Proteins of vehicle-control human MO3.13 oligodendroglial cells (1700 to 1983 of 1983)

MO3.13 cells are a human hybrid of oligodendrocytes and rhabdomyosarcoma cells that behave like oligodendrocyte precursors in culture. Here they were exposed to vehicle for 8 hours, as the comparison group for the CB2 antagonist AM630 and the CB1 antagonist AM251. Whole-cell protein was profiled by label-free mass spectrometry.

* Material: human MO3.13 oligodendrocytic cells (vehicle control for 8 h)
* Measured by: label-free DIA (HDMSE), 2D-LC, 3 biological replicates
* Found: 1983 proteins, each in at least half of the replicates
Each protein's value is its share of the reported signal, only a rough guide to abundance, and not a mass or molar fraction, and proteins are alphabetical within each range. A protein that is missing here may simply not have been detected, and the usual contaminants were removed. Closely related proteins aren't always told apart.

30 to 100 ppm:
Gene	Accession
ABCA12	Q86UK0
ADI1	Q9BV57
ARPC5	O15511
ATP1A3	P13637
BCAR3	O75815
BCAS2	O75934
BIRC6	Q9NR09
CCDC166	P0CW27
CD44	P16070
CELF1	Q92879
CLGN	O14967
CTAGE1	Q96RT6
DCTN4	Q9UJW0
EPS8	Q12929
FAM50A	Q14320
GSPT2	Q8IYD1
GTF2E1	P29083
MAB21L3	Q8N8X9
MSL1	Q68DK7
NSD2	O96028
PIBF1	Q8WXW3
POTEKP	Q9BYX7
PPIE	Q9UNP9
PPT1	P50897
PRPS2	P11908
PTGR1	Q14914
RPL37	P61927
SAR1B	Q9Y6B6
SMU1	Q2TAY7
SPDL1	Q96EA4
SPICE1	Q8N0Z3
TDRKH	Q9Y2W6
TEX15	Q9BXT5
TFAM	Q00059
TNFSF13	O75888
TRAF5	O00463
UBA5	Q9GZZ9
ZC3H14	Q6PJT7
ZC3H18	Q86VM9

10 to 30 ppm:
Gene	Accession
ABCA2	Q9BZC7
ABCF3	Q9NUQ8
ABHD14B	Q96IU4
ACSL3	O95573
ACTN2	P35609
AKAP8	O43823
AP3S1	Q92572
APAF1	O14727
APCDD1L	Q8NCL9
APIP	Q96GX9
ARL1	P40616
ATAD3A	Q9NVI7
ATP1A2	P50993
BAZ2B	Q9UIF8
CACNG8	Q8WXS5
CARS1	P49589
CCDC83	Q8IWF9
CD9	P21926
CDC34	P49427
CDK11B/CDK11A	P21127
CDK3/CDK2	Q00526
CENPVL1/CENPVL2	A0A0U1RR11
CEP131	Q9UPN4
CEP152	O94986
CEP164	Q9UPV0
CEP85L	Q5SZL2
CETN2	P41208
CHMP4A	Q9BY43
CHUK	O15111
CHURC1	Q8WUH1
CIP2A	Q8TCG1
CIRBP	Q14011
CLTB	P09497
COL6A1	P12109
COPS7B	Q9H9Q2
CSK	P41240
CSNK2A1/CSNK2A3	P68400
CUSTOS	Q96C57
DDI2	Q5TDH0
DECR1	Q16698
DROSHA	Q9NRR4
DUOX2	Q9NRD8
ECI1	P42126
EHD3	Q9NZN3
EMC8	O43402
ETFB	P38117
EXOSC4	Q9NPD3
EXOSC7	Q15024
FEN1	P39748
FKBPL	Q9UIM3
FMN2	Q9NZ56
FRS3	O43559
GLOD4	Q9HC38
GOLGB1/ENY2	Q14789
GPKOW	Q92917
GPX1	P07203
GSTK1	Q9Y2Q3
GSTM3	P21266
H2BC11	P06899
H2BC12L	P57053
H3-3A	P84243
HAGH	Q16775
HEATR1	Q9H583
HINT2	Q9BX68
ID1	P41134
IDI1	Q13907
INTS1	Q8N201
JAKMIP2	Q96AA8
KIF2C	Q99661
KIF5C	O60282
KLC2	Q9H0B6
KPNA4	O00629
KPNA6	O60684
LMO7	Q8WWI1
LSM7	Q9UK45
MCM5	P33992
METAP2	P50579
MFAP1	P55081
MIA2	Q96PC5
MICALL2	Q8IY33
MICOS13	Q5XKP0
MIPOL1	Q8TD10
MIX23	Q4VC31
MOAP1	Q96BY2
MREG	Q8N565
MRFAP1	Q9Y605
MRPL11	Q9Y3B7
MRPL47	Q9HD33
MRPS25	P82663
MTA2	O94776
MTX3	Q5HYI7
MYL9	P24844
MYO19	Q96H55
MYO3A	Q8NEV4
MYOM3	Q5VTT5
NAPG	Q99747
NAV2	Q8IVL1
NBN	O60934
NEFH	P12036
NLE1	Q9NVX2
NLN	Q9BYT8
NMD3	Q96D46
NME4	O00746
NOC2L	Q9Y3T9
NSA2	O95478
ORC6	Q9Y5N6
PAK1	Q13153
PCLO	Q9Y6V0
PDLIM4	P50479
PFKL	P17858
PIPSL	A2A3N6
PITPNA	Q00169
PKLR	P30613
PML	P29590
POLD2	P49005
POLDIP3	Q9BY77
POLK	Q9UBT6
POLR2I	P36954
PPAT	Q06203
PPHLN1	Q8NEY8
PPID	Q08752
PPP1CB	P62140
PRMT8	Q9NR22
PRPF3	O43395
PSMD7	P51665
PSRC1	Q6PGN9
PSTPIP1	O43586
PTK7	Q13308
PTPN12	Q05209
PYCR2	Q96C36
RAB11A/RAB11B	P62491
RABL3	Q5HYI8
RALYL	Q86SE5
RBM26	Q5T8P6
RBM3	P98179
RBM42	Q9BTD8
RCC1L	Q96I51
RELA	Q04206
RESF1	Q9HCM1
RNF130	Q86XS8
RNF2/RING1	Q99496
RPAP3	Q9H6T3
RSRC2	Q7L4I2
RSU1	Q15404
SARNP	P82979
SBDS	Q9Y3A5
SBNO1	A3KN83
SCAF4	O95104
SEPTIN4	O43236
SETX	Q7Z333
SF3B5	Q9BWJ5
SH3GL2	Q99962
SIPA1L3	O60292
SMARCB1	Q12824
SMG8	Q8ND04
SNAPC4	Q5SXM2
SNRPA1	P09661
SPARCL1	Q14515
SPCS3	P61009
TBC1D13	Q9NVG8
TBC1D31	Q96DN5
TBCC	Q15814
TBL1XR1/TBL1Y	Q9BZK7
TCOF1	Q13428
TEP1	Q99973
THOP1	P52888
TIA1/TIAL1	P31483
TMEM165	Q9HC07
TNRC18	O15417
TOP2B	Q02880
TPP2	P29144
TRIP13	Q15645
TRIP6	Q15654
TRMT5	Q32P41
TRO	Q12816
TRPV5	Q9NQA5
TTC4	O95801
TUBAL3	A6NHL2
TXLNA	P40222
UBA52	P62987
UBE2E1	P51965
UBE2V1	Q13404
VAMP3	Q15836
XIRP2	A4UGR9
ZFR	Q96KR1
ZNF695	Q8IW36

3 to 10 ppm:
Gene name	Accession
ANP32D	O95626
ART3	Q13508
CBLC	Q9ULV8
CCDC171	Q6TFL3
CCDC71	Q8IV32
CHN1	P15882
CPSF7	Q8N684
DCP1A	Q9NPI6
ECPAS	Q5VYK3
EXOSC6	Q5RKV6
FABP12	A6NFH5
FAM90A2P	Q658T7
GBF1	Q92538
GPX4	P36969
HEXB	P07686
HOOK3	Q86VS8
ITGA5	P08648
ITPKA	P23677
KIF5A	Q12840
KLC3	Q6P597
KLC4	Q9NSK0
LGI1	O95970
MMP10	P09238
NENF	Q9UMX5
NFRKB	Q6P4R8
NUP54	Q7Z3B4
PGAM5	Q96HS1
PGK2	P07205
PHLDA2	Q53GA4
PPIL4	Q8WUA2
SLC25A13	Q9UJS0
SLC4A1AP	Q9BWU0
SPTA1	P02549
STAU2	Q9NUL3
TANC2	Q9HCD6
TPBG	Q13641
UBLCP1	Q8WVY7
UTP18	Q9Y5J1
ZNF333	Q96JL9
ZNF337	Q9Y3M9
ZNF80	P51504

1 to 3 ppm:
Gene	Protein id
CCDC39	Q9UFE4
KATNAL2	Q8IYT4
KCTD16	Q68DU8
KIDINS220	Q9ULH0
LPIN1	Q14693
MYBBP1A	Q9BQG0
RANBP2	P49792
SFN	P31947
SRCIN1	Q9C0H9
VAMP2	P63027

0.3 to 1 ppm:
Symbol	Protein id
BSG	P35613
GFAP	P14136
MAP2K4	P45985
MYD88	Q99836
NBPF7P	P0C2Y1
SNRNP35	Q16560

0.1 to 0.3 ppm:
Gene	Protein id
ANKRD35	Q8N283
TUBB1	Q9H4B7